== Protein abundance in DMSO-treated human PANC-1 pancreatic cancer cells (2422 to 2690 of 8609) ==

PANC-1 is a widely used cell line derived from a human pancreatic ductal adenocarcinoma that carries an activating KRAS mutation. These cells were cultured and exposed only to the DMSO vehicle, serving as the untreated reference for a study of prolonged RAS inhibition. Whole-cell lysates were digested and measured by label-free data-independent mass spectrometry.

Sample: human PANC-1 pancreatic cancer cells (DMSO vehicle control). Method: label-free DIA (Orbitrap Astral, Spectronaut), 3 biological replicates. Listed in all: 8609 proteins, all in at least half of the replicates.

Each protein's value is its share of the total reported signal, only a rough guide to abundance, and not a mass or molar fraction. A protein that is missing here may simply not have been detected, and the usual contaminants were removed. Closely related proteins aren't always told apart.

- F-box-like/WD repeat-containing protein TBL1X (TBL1X) [65 ppm]
- Guanine nucleotide-binding protein G(I)/G(S)/G(O) subunit gamma-5 (GNG5) [65 ppm]
- Lysine-specific histone demethylase 1A (KDM1A) [64 ppm]
- 6-phosphofructo-2-kinase/fructose-2,6-bisphosphatase 2 (PFKFB2) [64 ppm]
- Exosome complex component MTR3 (EXOSC6) [64 ppm]
- N-acetylgalactosamine kinase (GALK2) [64 ppm]
- Thimet oligopeptidase (THOP1) [64 ppm]
- Protein phosphatase 1B (PPM1B) [64 ppm]
- Secretory carrier-associated membrane protein 2 (SCAMP2) [64 ppm]
- Antigen peptide transporter 2 (TAP2) [64 ppm]
- Dolichyl-diphosphooligosaccharide--protein glycosyltransferase subunit STT3B (STT3B) [64 ppm]
- Prolyl endopeptidase-like (PREPL) [64 ppm]
- Protein LSM12 (LSM12) [64 ppm]
- ADP-ribosylation factor-like protein 6-interacting protein 4 (ARL6IP4) [64 ppm]
- Dolichyl-diphosphooligosaccharide--protein glycosyltransferase subunit MAGT1 (MAGT1) [64 ppm]
- Cytochrome c oxidase subunit 6C (COX6C) [64 ppm]
- Neurochondrin (NCDN) [64 ppm]
- Phosphopentomutase (PGM2) [64 ppm]
- Ribonuclease H2 subunit C (RNASEH2C) [64 ppm]
- NADH dehydrogenase [ubiquinone] iron-sulfur protein 4, mitochondrial (NDUFS4) [64 ppm]
- DNA-directed RNA polymerases I and III subunit RPAC1 (POLR1C) [64 ppm]
- Inositol polyphosphate 5-phosphatase OCRL (OCRL) [64 ppm]
- Dual specificity mitogen-activated protein kinase kinase 3 (MAP2K3) [64 ppm]
- Tyrosine-protein phosphatase non-receptor type 1 (PTPN1) [64 ppm]
- Tudor-interacting repair regulator protein (NUDT16L1) [64 ppm]
- DNA-binding protein RFX5 (RFX5) [64 ppm]
- GDP-fucose protein O-fucosyltransferase 2 (POFUT2) [64 ppm]
- Large ribosomal subunit protein uL29m (MRPL47) [64 ppm]
- Large ribosomal subunit protein uL11m (MRPL11) [64 ppm]
- PRA1 family protein 3 (ARL6IP5) [64 ppm]
- Phosphatidylinositol transfer protein alpha isoform (PITPNA) [64 ppm]
- Transformer-2 protein homolog alpha (TRA2A) [63 ppm]
- Set1/Ash2 histone methyltransferase complex subunit ASH2 (ASH2L) [63 ppm]
- Carbonyl reductase [NADPH] 3 (CBR3) [63 ppm]
- UBX domain-containing protein 4 (UBXN4) [63 ppm]
- Thiopurine S-methyltransferase (TPMT) [63 ppm]
- Ubiquitin carboxyl-terminal hydrolase 48 (USP48) [63 ppm]
- Eukaryotic translation initiation factor 5A-2 (EIF5A2) [63 ppm]
- Large ribosomal subunit protein uL3m (MRPL3) [63 ppm]
- Wolframin (WFS1) [63 ppm]
- Inosine-5'-monophosphate dehydrogenase 1 (IMPDH1) [63 ppm]
- Dolichyl pyrophosphate Glc1Man9GlcNAc2 alpha-1,3-glucosyltransferase (ALG8) [63 ppm]
- CDKN2A-interacting protein (CDKN2AIP) [63 ppm]
- Protein transport protein Sec24D (SEC24D) [63 ppm]
- 5'-AMP-activated protein kinase subunit gamma-1 (PRKAG1) [63 ppm]
- bMERB domain-containing protein 1 (BMERB1) [63 ppm]
- Mitochondrial enolase superfamily member 1 (ENOSF1) [63 ppm]
- Guanine nucleotide-binding protein subunit alpha-11 (GNA11) [63 ppm]
- Syntaxin-12 (STX12) [63 ppm]
- Cell cycle exit and neuronal differentiation protein 1 (CEND1) [63 ppm]
- Serine/threonine-protein kinase WNK1 (WNK1) [63 ppm]
- Transcription factor Sp1 (SP1) [63 ppm]
- Rho GTPase-activating protein 35 (ARHGAP35) [63 ppm]
- Serine/threonine-protein kinase TAO3 (TAOK3) [63 ppm]
- SPRY domain-containing protein 4 (SPRYD4) [62 ppm]
- Nuclear inhibitor of protein phosphatase 1 (PPP1R8) [62 ppm]
- Ubiquitin-conjugating enzyme E2 E2 (UBE2E2) [62 ppm]
- Envoplakin (EVPL) [62 ppm]
- Leucine-rich repeat-containing protein 40 (LRRC40) [62 ppm]
- Probable ATP-dependent RNA helicase DDX10 (DDX10) [62 ppm]
- UPF0598 protein C8orf82 (C8orf82) [62 ppm]
- Methylthioribulose-1-phosphate dehydratase (APIP) [62 ppm]
- Zinc finger protein-like 1 (ZFPL1) [62 ppm]
- Dystroglycan 1 (DAG1) [62 ppm]
- Kynurenine--oxoglutarate transaminase 3 (KYAT3) [62 ppm]
- Helicase-like transcription factor (HLTF) [62 ppm]
- Target of EGR1 protein 1 (TOE1) [62 ppm]
- Transcriptional regulator protein Pur-beta (PURB) [62 ppm]
- Disks large-associated protein 4 (DLGAP4) [62 ppm]
- Leucine-rich repeat-containing protein 57 (LRRC57) [62 ppm]
- Rho guanine nucleotide exchange factor 18 (ARHGEF18) [62 ppm]
- Hepatocyte growth factor-regulated tyrosine kinase substrate (HGS) [62 ppm]
- Arginyl-tRNA--protein transferase 1 (ATE1) [62 ppm]
- GTPase Era, mitochondrial (ERAL1) [62 ppm]
- Tyrosine-protein phosphatase non-receptor type 14 (PTPN14) [62 ppm]
- Cullin-4A (CUL4A) [62 ppm]
- Nuclear pore complex protein Nup50 (NUP50) [62 ppm]
- Cysteine-rich and transmembrane domain-containing protein 1 (CYSTM1) [62 ppm]
- Ubiquitin carboxyl-terminal hydrolase MINDY-1 (MINDY1) [62 ppm]
- Glomulin (GLMN) [62 ppm]
- Quinone oxidoreductase-like protein 1 (CRYZL1) [62 ppm]
- Cilia- and flagella-associated protein 298 (CFAP298) [62 ppm]
- Suppressor of SWI4 1 homolog (PPAN) [62 ppm]
- Golgi-resident adenosine 3',5'-bisphosphate 3'-phosphatase (BPNT2) [62 ppm]
- Tyrosine--tRNA ligase, mitochondrial (YARS2) [62 ppm]
- FAD-dependent oxidoreductase domain-containing protein 1 (FOXRED1) [62 ppm]
- Glutathione synthetase (GSS) [62 ppm]
- Histone-arginine methyltransferase CARM1 (CARM1) [62 ppm]
- Phosphatidylserine synthase 2 (PTDSS2) [62 ppm]
- Nexilin (NEXN) [62 ppm]
- Protein CBFA2T2 (CBFA2T2) [62 ppm]
- Nuclear RNA export factor 1 (NXF1) [62 ppm]
- Alpha-parvin (PARVA) [62 ppm]
- ESF1 homolog (ESF1) [62 ppm]
- Mapk-regulated corepressor-interacting protein 1 (MCRIP1) [61 ppm]
- THUMP domain-containing protein 1 (THUMPD1) [61 ppm]
- DNA-directed RNA polymerase I subunit RPA2 (POLR1B) [61 ppm]
- RNA-binding protein 26 (RBM26) [61 ppm]
- Catenin alpha-1 (CTNNA1) [61 ppm]
- Acyl-coenzyme A diphosphatase NUDT19 (NUDT19) [61 ppm]
- Protein CMSS1 (CMSS1) [61 ppm]
- Zinc finger protein ubi-d4 (DPF2) [61 ppm]
- Casein kinase I isoform alpha (CSNK1A1) [61 ppm]
- Elongation factor Ts, mitochondrial (TSFM) [61 ppm]
- Mitogen-activated protein kinase 3 (MAPK3) [61 ppm]
- Ribosomal RNA-processing protein 8 (RRP8) [61 ppm]
- Dolichol-phosphate mannosyltransferase subunit 1 (DPM1) [61 ppm]
- NADH dehydrogenase [ubiquinone] 1 alpha subcomplex subunit 13 (NDUFA13) [61 ppm]
- NFU1 iron-sulfur cluster scaffold homolog, mitochondrial (NFU1) [61 ppm]
- Dynein light chain 2, cytoplasmic (DYNLL2) [61 ppm]
- Serum paraoxonase/arylesterase 2 (PON2) [61 ppm]
- Mitochondrial import inner membrane translocase subunit TIM16 (PAM16) [61 ppm]
- Nucleoside diphosphate kinase 3 (NME3) [61 ppm]
- Pre-mRNA-splicing factor RBM22 (RBM22) [61 ppm]
- Coiled-coil domain-containing protein 12 (CCDC12) [61 ppm]
- Serine/threonine-protein kinase TAO1 (TAOK1) [61 ppm]
- Ubiquitin conjugation factor E4 A (UBE4A) [61 ppm]
- Synaptosomal-associated protein 23 (SNAP23) [61 ppm]
- Bystin (BYSL) [61 ppm]
- Armadillo repeat-containing protein 6 (ARMC6) [61 ppm]
- Protein sprouty homolog 4 (SPRY4) [60 ppm]
- Prostaglandin reductase 2 (PTGR2) [60 ppm]
- mRNA cap guanine-N(7) methyltransferase (RNMT) [60 ppm]
- Cyclin-K (CCNK) [60 ppm]
- Nucleolar protein 6 (NOL6) [60 ppm]
- Cordon-bleu protein-like 1 (COBLL1) [60 ppm]
- Negative elongation factor E (NELFE) [60 ppm]
- Ribosomal oxygenase 2 (RIOX2) [60 ppm]
- Cx9C motif-containing protein 4 (CMC4) [60 ppm]
- DNA repair protein XRCC1 (XRCC1) [60 ppm]
- Probable ATP-dependent RNA helicase DDX41 (DDX41) [60 ppm]
- PDZ domain-containing protein GIPC1 (GIPC1) [60 ppm]
- Retinoblastoma-binding protein 5 (RBBP5) [60 ppm]
- Testis-expressed protein 264 (TEX264) [60 ppm]
- Coiled-coil domain-containing protein 50 (CCDC50) [60 ppm]
- Protein BRICK1 (BRK1) [60 ppm]
- Oxysterol-binding protein-related protein 10 (OSBPL10) [60 ppm]
- EARP and GARP complex-interacting protein 1 (EIPR1) [60 ppm]
- ADP-ribosylation factor 5 (ARF5) [60 ppm]
- Lactadherin (MFGE8) [60 ppm]
- Mitochondrial Rho GTPase 2 (RHOT2) [60 ppm]
- Protein C-mannosyl-transferase DPY19L1 (DPY19L1) [60 ppm]
- Peptidyl-prolyl cis-trans isomerase FKBP14 (FKBP14) [60 ppm]
- Vesicle-associated membrane protein 8 (VAMP8) [60 ppm]
- Integrator complex subunit 13 (INTS13) [60 ppm]
- DnaJ homolog subfamily C member 10 (DNAJC10) [60 ppm]
- Probable E3 ubiquitin-protein ligase IRF2BPL (IRF2BPL) [60 ppm]
- Large ribosomal subunit protein mL39 (MRPL39) [60 ppm]
- E3 ubiquitin-protein ligase RNF213 (RNF213) [60 ppm]
- Leydig cell tumor 10 kDa protein homolog (C19orf53) [60 ppm]
- Prostaglandin E synthase 2 (PTGES2) [60 ppm]
- ATP-dependent DNA/RNA helicase DHX36 (DHX36) [59 ppm]
- Hydroxyacylglutathione hydrolase, mitochondrial (HAGH) [59 ppm]
- COP9 signalosome complex subunit 7a (COPS7A) [59 ppm]
- Pyruvate kinase PKLR (PKLR) [59 ppm]
- Protein SCO1 homolog, mitochondrial (SCO1) [59 ppm]
- Protein HEXIM1 (HEXIM1) [59 ppm]
- Segment polarity protein dishevelled homolog DVL-1 (DVL1) [59 ppm]
- Histone H1.10 (H1-10) [59 ppm]
- Golgi-associated PDZ and coiled-coil motif-containing protein (GOPC) [59 ppm]
- DNA ligase 1 (LIG1) [59 ppm]
- Procathepsin L (CTSL) [59 ppm]
- TOM1-like protein 1 (TOM1L1) [59 ppm]
- Pumilio homolog 1 (PUM1) [59 ppm]
- Probable ATP-dependent RNA helicase DDX56 (DDX56) [59 ppm]
- Calcium homeostasis endoplasmic reticulum protein (CHERP) [59 ppm]
- Nucleolar complex protein 2 homolog (NOC2L) [59 ppm]
- Protein PAXX (PAXX) [59 ppm]
- MRG/MORF4L-binding protein (MRGBP) [59 ppm]
- Rab3 GTPase-activating protein catalytic subunit (RAB3GAP1) [59 ppm]
- Zinc finger CCHC domain-containing protein 8 (ZCCHC8) [59 ppm]
- U3 small nucleolar RNA-associated protein 18 homolog (UTP18) [59 ppm]
- E3 ubiquitin-protein ligase CBL (CBL) [59 ppm]
- E3 ubiquitin-protein ligase TRIM21 (TRIM21) [59 ppm]
- RNA polymerase-associated protein RTF1 homolog (RTF1) [59 ppm]
- Caspase recruitment domain-containing protein 10 (CARD10) [59 ppm]
- Nucleolar protein 16 (NOP16) [59 ppm]
- Very long chain fatty acid elongase 5 (ELOVL5) [59 ppm]
- Unconventional myosin-Ie (MYO1E) [58 ppm]
- Ubiquitin carboxyl-terminal hydrolase 11 (USP11) [58 ppm]
- DnaJ homolog subfamily C member 11 (DNAJC11) [58 ppm]
- DNA-directed RNA polymerase II subunit RPB7 (POLR2G) [58 ppm]
- Synaptogyrin-2 (SYNGR2) [58 ppm]
- Kinetochore-associated protein 1 (KNTC1) [58 ppm]
- Histone-lysine N-methyltransferase ASH1L (ASH1L) [58 ppm]
- Cytospin-B (SPECC1) [58 ppm]
- NADP-dependent malic enzyme, mitochondrial (ME3) [58 ppm]
- Proteasome subunit alpha type-3 (PSMA3) [58 ppm]
- Unconventional prefoldin RPB5 interactor 1 (URI1) [58 ppm]
- Ubiquitin-conjugating enzyme E2 R2 (UBE2R2) [58 ppm]
- Nipped-B-like protein (NIPBL) [58 ppm]
- Protein N-terminal asparagine amidohydrolase (NTAN1) [58 ppm]
- LEM domain-containing protein 2 (LEMD2) [58 ppm]
- Transcription termination factor 3, mitochondrial (MTERF3) [58 ppm]
- [F-actin]-monooxygenase MICAL1 (MICAL1) [58 ppm]
- Lipase maturation factor 2 (LMF2) [58 ppm]
- 3-beta-hydroxysteroid-Delta(8),Delta(7)-isomerase (EBP) [58 ppm]
- Kinesin-like protein KIF3B (KIF3B) [58 ppm]
- Transcriptional regulator QRICH1 (QRICH1) [58 ppm]
- Stromal interaction molecule 1 (STIM1) [58 ppm]
- PIH1 domain-containing protein 1 (PIH1D1) [58 ppm]
- Deoxynucleotidyltransferase terminal-interacting protein 2 (DNTTIP2) [58 ppm]
- Hydroxysteroid dehydrogenase-like protein 2 (HSDL2) [58 ppm]
- Brefeldin A-inhibited guanine nucleotide-exchange protein 1 (ARFGEF1) [58 ppm]
- PC4 and SFRS1-interacting protein (PSIP1) [58 ppm]
- Dynactin subunit 4 (DCTN4) [58 ppm]
- Ubiquitin-like protein 4A (UBL4A) [58 ppm]
- Queuine tRNA-ribosyltransferase catalytic subunit 1 (QTRT1) [58 ppm]
- Negative elongation factor B (NELFB) [57 ppm]
- Cytochrome c oxidase assembly factor 6 homolog (COA6) [57 ppm]
- Peptidyl-prolyl cis-trans isomerase-like 4 (PPIL4) [57 ppm]
- 3-hydroxyisobutyryl-CoA hydrolase, mitochondrial (HIBCH) [57 ppm]
- Zinc finger CCCH domain-containing protein 14 (ZC3H14) [57 ppm]
- Casein kinase II subunit beta (CSNK2B) [57 ppm]
- Vacuolar protein sorting-associated protein 4A (VPS4A) [57 ppm]
- Protein mono-ADP-ribosyltransferase PARP4 (PARP4) [57 ppm]
- NEDD4-binding protein 1 (N4BP1) [57 ppm]
- Microtubule-associated protein 2 (MAP2) [57 ppm]
- Disco-interacting protein 2 homolog B (DIP2B) [57 ppm]
- ADP-ribosylation factor-like protein 8B (ARL8B) [57 ppm]
- Pleiotropic regulator 1 (PLRG1) [57 ppm]
- Protein DDI1 homolog 2 (DDI2) [57 ppm]
- Putative inactive carboxylesterase 4 (CES1P1) [57 ppm]
- NAD(P) transhydrogenase, mitochondrial (NNT) [57 ppm]
- Nuclear transport factor 2 (NUTF2) [57 ppm]
- 2-aminoethanethiol dioxygenase (ADO) [57 ppm]
- Superkiller complex protein 3 (SKIC3) [57 ppm]
- General transcription factor 3C polypeptide 4 (GTF3C4) [57 ppm]
- Pyrroline-5-carboxylate reductase 3 (PYCR3) [57 ppm]
- Nucleolar protein 10 (NOL10) [57 ppm]
- Sulfate transporter (SLC26A2) [57 ppm]
- Nucleolar complex protein 4 homolog (NOC4L) [57 ppm]
- Centrin-2 (CETN2) [57 ppm]
- Lipid droplet-regulating VLDL assembly factor AUP1 (AUP1) [57 ppm]
- Centromere-associated protein E (CENPE) [57 ppm]
- Protein-lysine N-trimethyltransferase SMYD5 (SMYD5) [57 ppm]
- Tight junction protein 2 (TJP2) [57 ppm]
- Pro-cathepsin H (CTSH) [56 ppm]
- 2-oxoisovalerate dehydrogenase subunit beta, mitochondrial (BCKDHB) [56 ppm]
- Mitochondrial proton/calcium exchanger protein (LETM1) [56 ppm]
- TBC1 domain family member 15 (TBC1D15) [56 ppm]
- sn-1-specific diacylglycerol lipase ABHD11 (ABHD11) [56 ppm]
- Dynein axonemal assembly factor 10 (DNAAF10) [56 ppm]
- Cytokine-like nuclear factor N-PAC (GLYR1) [56 ppm]
- E3 ubiquitin-protein ligase TRIM56 (TRIM56) [56 ppm]
- Brefeldin A-inhibited guanine nucleotide-exchange protein 2 (ARFGEF2) [56 ppm]
- Proton-coupled zinc antiporter SLC30A1 (SLC30A1) [56 ppm]
- SAFB-like transcription modulator (SLTM) [56 ppm]
- Serine/threonine-protein phosphatase 2B catalytic subunit beta isoform (PPP3CB) [56 ppm]
- Transmembrane 9 superfamily member 2 (TM9SF2) [56 ppm]
- Stomatin (STOM) [56 ppm]
- Chitobiosyldiphosphodolichol beta-mannosyltransferase (ALG1) [56 ppm]
- Progesterone-induced-blocking factor 1 (PIBF1) [56 ppm]
- Sorting nexin-27 (SNX27) [56 ppm]
- Ubiquitin carboxyl-terminal hydrolase 16 (USP16) [56 ppm]
- Mitogen-activated protein kinase 14 (MAPK14) [56 ppm]
- Telomere-associated protein RIF1 (RIF1) [56 ppm]
- La-related protein 4B (LARP4B) [56 ppm]
- UBX domain-containing protein 7 (UBXN7) [56 ppm]
- Glutathione peroxidase 7 (GPX7) [56 ppm]
- DNA polymerase epsilon catalytic subunit A (POLE) [56 ppm]
- F-box/SPRY domain-containing protein 1 (FBXO45) [56 ppm]
- Small ribosomal subunit protein uS9m (MRPS9) [56 ppm]
- Protein PML (PML) [56 ppm]
- N-terminal Xaa-Pro-Lys N-methyltransferase 1 (NTMT1) [56 ppm]
- Paired amphipathic helix protein Sin3a (SIN3A) [56 ppm]
- EH domain-binding protein 1-like protein 1 (EHBP1L1) [56 ppm]
- Nucleoside diphosphate kinase homolog 7 (NME7) [56 ppm]
- BH3-interacting domain death agonist (BID) [55 ppm]